**Proteome of pooled fast-twitch (type II) fibers from human vastus lateralis before training (rows 1–405 of 2028)**

Single fibers were dissected from freeze-dried vastus lateralis biopsies of healthy, untrained young men. Each fiber was typed by dot-blotting for slow (MHC I) or fast (MHC II) myosin heavy chain, and fibers of the same type from one biopsy were pooled for label-free proteomics. These pools are the fast-twitch (type II) fibers sampled before a 12-week endurance training programme.

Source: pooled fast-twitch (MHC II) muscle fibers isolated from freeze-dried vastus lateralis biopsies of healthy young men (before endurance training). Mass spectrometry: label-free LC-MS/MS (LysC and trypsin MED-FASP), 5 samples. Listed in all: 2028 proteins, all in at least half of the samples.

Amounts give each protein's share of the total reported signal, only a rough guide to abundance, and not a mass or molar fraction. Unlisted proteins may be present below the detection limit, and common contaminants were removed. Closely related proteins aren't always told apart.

symbol,abundance (%),detected in
TTN,14,5/5
MYH2,13,5/5
ACTA1,4.8,5/5
NEB,3.3,5/5
ACTN2,2.5,5/5
CKM,2.4,5/5
MYL1,2,5/5
ALDOA,1.9,5/5
MYH1,1.8,5/5
TPM1,1.6,5/5
PYGM,1.6,5/5
MYL11,1.6,5/5
GAPDH,1.5,5/5
MB,1.4,5/5
ENO3,1.4,5/5
FLNC,1.3,5/5
MYOM2,1.2,5/5
PKM,1.2,5/5
MYBPC1,1.2,5/5
TNNT3,0.95,5/5
TPM2,0.83,5/5
TPI1,0.8,5/5
TNNC2,0.78,5/5
CASQ1,0.78,5/5
ATP5F1B,0.76,5/5
CA3,0.76,5/5
TNNI2,0.68,5/5
MYBPC2,0.62,5/5
PGK1,0.59,5/5
ATP2A1,0.54,5/5
PLEC,0.53,5/5
FHL1,0.51,5/5
ACTN3,0.5,5/5
MYH7,0.48,5/5
DES,0.47,5/5
MYOM1,0.46,5/5
PGAM2,0.45,5/5
AK1,0.44,5/5
ATP5F1A,0.4,5/5
PFKM,0.36,5/5
ATP2A2,0.36,5/5
CKMT2,0.36,5/5
HSPB1,0.36,5/5
LDB3,0.35,5/5
OBSCN,0.34,5/5
MYOZ1,0.33,5/5
SLC25A4,0.31,5/5
LDHA,0.3,5/5
CRYAB,0.29,5/5
MYH4,0.28,5/5
AGL,0.28,5/5
GOT1,0.25,5/5
KLHL41,0.23,5/5
HSPA8,0.23,5/5
MYH3,0.21,5/5
PDLIM5,0.21,5/5
MDH2,0.2,5/5
PGM1,0.2,5/5
ACO2,0.19,5/5
HSPG2,0.19,5/5
RYR1,0.19,5/5
UQCRC1,0.18,5/5
GPI,0.17,5/5
EEF1A2,0.17,5/5
IDH2,0.16,5/5
PRDX6,0.15,5/5
UQCRC2,0.14,5/5
GPD1,0.14,5/5
PDLIM3,0.14,5/5
SYNM,0.14,5/5
GOT2,0.13,5/5
PEBP1,0.13,5/5
S100A1,0.12,5/5
BIN1,0.12,5/5
HSPB6,0.12,5/5
YWHAG,0.12,5/5
PRDX2,0.12,5/5
MT-CO2,0.11,5/5
MYOM3,0.11,5/5
COL6A3,0.11,5/5
FABP3,0.11,5/5
TRIM72,0.11,5/5
MDH1,0.11,5/5
ENO1,0.11,5/5
OGDH,0.1,5/5
FBP2,0.1,5/5
MYOT,0.1,5/5
CFL2,0.098,5/5
VDAC1,0.097,5/5
HSPA1A,0.096,5/5
ANXA6,0.094,5/5
IMMT,0.094,5/5
H3-3A/H3C15/H3C1/…,0.092,5/5
PDHA1,0.09,5/5
AKR1B1,0.09,5/5
IGHG1,0.087,5/5
TUBB4B,0.087,5/5
GYS1,0.087,5/5
TUBA1B,0.085,5/5
ACADVL,0.085,5/5
HADHA,0.084,5/5
DMD,0.083,5/5
APOA1,0.082,5/5
UBC,0.079,5/5
PARK7,0.079,5/5
CS,0.078,5/5
APOBEC2,0.078,5/5
PRDX1,0.077,5/5
SRL,0.075,5/5
COX4I1,0.074,5/5
NDUFS1,0.072,5/5
RTN2,0.072,5/5
YWHAE,0.072,5/5
TMOD4,0.071,5/5
FTH1,0.07,5/5
CYCS,0.069,5/5
FHL3,0.069,5/5
CMBL,0.069,5/5
HBD,0.069,5/5
HSP90AA1,0.068,5/5
UGP2,0.068,5/5
SOD1,0.067,5/5
H0YH47,0.066,5/5
HSPB7,0.065,5/5
COL6A1,0.065,5/5
BLVRB,0.064,5/5
ATP5F1C,0.064,5/5
SYNPO2,0.064,5/5
CA1,0.064,5/5
UQCRFS1/UQCRFS1P1,0.062,5/5
DDX23,0.062,4/5
COX5A,0.061,5/5
SLC25A12,0.061,5/5
SDHA,0.06,5/5
VIM,0.06,5/5
ACAT1,0.06,5/5
HRC,0.06,5/5
TF,0.06,5/5
ALDOC,0.059,5/5
GSTM2,0.059,5/5
COQ9,0.059,5/5
LAMB2,0.059,5/5
PLCL1,0.058,5/5
SMYD1,0.058,5/5
HADHB,0.054,5/5
NNT,0.054,5/5
SYNPO2L,0.052,5/5
PDHB,0.052,5/5
HSPA2,0.052,5/5
SOD2,0.052,5/5
DLAT,0.05,5/5
NIPSNAP2,0.05,5/5
FH,0.049,5/5
LAMA2,0.049,5/5
NDUFS3,0.049,5/5
CA2,0.049,5/5
AMPD1,0.048,5/5
VCP,0.048,5/5
COL6A2,0.047,5/5
TCAP,0.046,5/5
MYOZ3,0.045,5/5
MYL2,0.045,5/5
CYC1,0.045,5/5
VCL,0.044,5/5
ACTN4,0.044,5/5
EEF2,0.044,5/5
ANKRD2,0.043,5/5
COX5B,0.042,5/5
LMNA,0.042,5/5
ATP5PB,0.041,5/5
PADI2,0.04,5/5
ATP5PD,0.04,5/5
UQCRB,0.04,5/5
HSPA9,0.04,5/5
VDAC2,0.039,5/5
GYG1,0.039,5/5
SUCLG1,0.038,5/5
PREP,0.038,5/5
NDUFV1,0.037,5/5
DSP,0.037,5/5
HADH,0.037,5/5
CALM2,0.037,5/5
S100A9,0.037,5/5
CRAT,0.036,5/5
COX6B1,0.036,5/5
MT-CO3,0.036,5/5
ACADM,0.035,5/5
CAT,0.035,5/5
COL1A1,0.035,5/5
RTN4,0.035,5/5
NDRG2,0.035,5/5
LAMC1,0.034,5/5
DLD,0.034,5/5
SLC25A3,0.034,5/5
HSP90AB1,0.033,5/5
ADSS1,0.033,5/5
NPEPPS,0.033,5/5
MYH13,0.033,5/5
HINT1,0.033,5/5
UBA1,0.033,5/5
MAP4,0.032,5/5
COL1A2,0.032,5/5
LMCD1,0.031,5/5
CAPZA2,0.031,5/5
PHB1,0.031,5/5
LGALS1,0.031,5/5
P4HB,0.031,5/5
VDAC3,0.031,5/5
H4C1,0.031,5/5
XIRP1,0.03,5/5
AHNAK,0.03,5/5
DYSF,0.03,5/5
MACROD1,0.03,5/5
ANXA2,0.03,5/5
HSPD1,0.03,5/5
MYH9,0.029,5/5
MCMBP,0.029,5/5
PRKAR2A,0.029,5/5
SYPL2,0.029,5/5
BAG3,0.028,5/5
ATP5F1D,0.028,5/5
NDUFS2,0.028,5/5
MYL3,0.028,5/5
ACSL1,0.027,5/5
ACOT1,0.027,5/5
RNH1,0.026,5/5
HHATL,0.026,5/5
DCN,0.026,5/5
GATD3,0.026,5/5
SLC25A11,0.026,5/5
ACTG1,0.026,5/5
ECI1,0.026,5/5
KLHL40,0.025,5/5
IGHA1,0.025,5/5
S100A8,0.025,5/5
H2BC14/H2BC15/H2BC9/…,0.025,5/5
ECH1,0.025,5/5
WDR1,0.025,5/5
CAND2,0.024,5/5
CAVIN1,0.024,5/5
C3,0.024,5/5
DLST,0.024,5/5
COL4A2,0.024,5/5
ETFA,0.024,5/5
COL3A1,0.024,5/5
CAPZB,0.024,5/5
TUFM,0.024,5/5
PHPT1,0.024,5/5
ALDH1A1,0.024,5/5
SPTB,0.024,5/5
ANXA7,0.024,5/5
GDI2,0.024,5/5
TRDN,0.023,5/5
SDHB,0.023,5/5
PHKB,0.023,5/5
AAMDC,0.023,5/5
YBX3,0.023,5/5
NACA,0.023,5/5
IGKC,0.023,5/5
PFN1,0.022,5/5
DECR1,0.022,5/5
SMTNL2,0.022,5/5
GSTP1,0.022,5/5
EIF5A/EIF5AL1,0.022,5/5
PRKAR1A,0.022,5/5
EEF1G,0.022,5/5
PDLIM7,0.022,5/5
ECHS1,0.022,5/5
PCLO,0.022,3/5
NDUFS8,0.021,5/5
PHKG1,0.021,5/5
EIF4A1,0.021,5/5
A2M,0.021,5/5
CORO6,0.021,5/5
CAP2,0.02,5/5
GLO1,0.02,5/5
COQ8A,0.02,5/5
ESD,0.02,5/5
PRDX3,0.02,5/5
ADPRHL1,0.02,5/5
QDPR,0.02,5/5
ATP1A2,0.02,5/5
ACTN1,0.02,5/5
ANXA5,0.02,5/5
ACYP2,0.02,5/5
HP,0.019,5/5
SH3BGR,0.019,5/5
HAGH,0.019,5/5
PCMT1,0.019,5/5
PHKA1,0.019,5/5
OLA1,0.019,5/5
CSRP3,0.019,5/5
RAD23A,0.019,5/5
CYB5R1,0.018,5/5
AIFM1,0.018,5/5
CMYA5,0.018,5/5
ACAA2,0.018,5/5
NDUFA5,0.018,5/5
AK3,0.018,5/5
YWHAZ,0.018,5/5
HSPA6/HSPA7,0.018,5/5
GPT,0.018,5/5
ATP5MF,0.018,5/5
FKBP3,0.018,5/5
DYNC1H1,0.018,5/5
DARS1,0.018,5/5
SLC4A1,0.017,5/5
ALDH9A1,0.017,5/5
DBI,0.017,5/5
NDUFA13,0.017,5/5
COL4A1,0.017,5/5
PRKACA,0.017,5/5
SPEG,0.017,5/5
FHOD1,0.017,5/5
CHCHD3,0.016,5/5
TUBA4A,0.016,5/5
NDUFA9,0.016,5/5
S100A6,0.016,5/5
C1QBP,0.016,5/5
HNRNPA2B1,0.016,5/5
TPT1,0.016,5/5
HSPA5,0.016,5/5
HSPB2,0.015,5/5
CACNA1S,0.015,5/5
NME2,0.015,5/5
ETFDH,0.015,5/5
CAMK2B,0.015,5/5
GRHPR,0.015,5/5
NT5C3A,0.015,5/5
CAPNS1,0.015,5/5
GSN,0.015,5/5
STBD1,0.015,5/5
SUCLA2,0.015,5/5
SPTA1,0.014,5/5
CYB5R3,0.014,5/5
GSTM3,0.014,5/5
SYNPO,0.014,5/5
RAD23B,0.014,5/5
H2AZ1/H2AZ2,0.014,5/5
SPTAN1,0.014,5/5
ATP5ME,0.014,5/5
TNNT1,0.014,5/5
PSMA1,0.014,5/5
DHTKD1,0.014,5/5
PPP3CB,0.014,5/5
LRRC20,0.014,5/5
PPP2R1A,0.014,5/5
SELENBP1,0.014,5/5
MYLK2,0.014,5/5
FGA,0.014,5/5
NRAP,0.014,5/5
CANX,0.014,5/5
ORM1,0.014,5/5
ETFB,0.014,5/5
CLIP1,0.014,5/5
COL15A1,0.014,5/5
GBE1,0.014,5/5
NID1,0.013,5/5
FN1,0.013,5/5
NID2,0.013,5/5
CAPN3,0.013,5/5
ATP5PO,0.013,5/5
NSFL1C,0.013,5/5
EEF1D,0.013,5/5
IGKV3-20,0.013,5/5
COX7A1,0.013,5/5
ATP5IF1,0.013,5/5
BSG,0.013,5/5
COQ5,0.013,5/5
STIP1,0.013,5/5
HSPE1,0.013,5/5
COX6C,0.013,5/5
MSN,0.013,5/5
HIBADH,0.013,5/5
ALDH4A1,0.013,5/5
IDH3A,0.013,5/5
PRDX5,0.013,5/5
CACNA2D1,0.013,5/5
HPX,0.013,5/5
ALDH2,0.013,5/5
CASQ2,0.012,5/5
NDUFA8,0.012,5/5
LRBA,0.012,5/5
CISD1,0.012,5/5
PRR33,0.012,5/5
NDUFA10,0.012,5/5
ACADS,0.012,5/5
ADH5,0.012,5/5
TUBB,0.012,5/5
PPIA,0.012,5/5
AZGP1,0.012,5/5
DNPH1,0.012,5/5
CFL1,0.012,5/5
PDHX,0.012,5/5
PLCD4,0.012,5/5
GANAB,0.012,5/5
PROB1,0.012,5/5
HK1,0.011,5/5
EPM2A,0.011,5/5
APEH,0.011,5/5
IGLC6,0.011,5/5
LTF,0.011,5/5
NDUFV2,0.011,5/5
CBR1,0.011,5/5
ADSL,0.011,5/5

Fast isoforms of the contractile machinery lead the list: MYH2 and MYH1, MYL1, MYL11, TNNT3, TNNI2, TNNC2, MYBPC2 and ACTN3, together with the fast SR calcium pump ATP2A1. Glycolytic enzymes such as aldolase A, GAPDH, beta-enolase, pyruvate kinase and PFKM are prominent, in keeping with the glycolytic metabolism of type II fibers. Fibers were dissected from whole biopsies, so plasma proteins carried over from blood are also detected.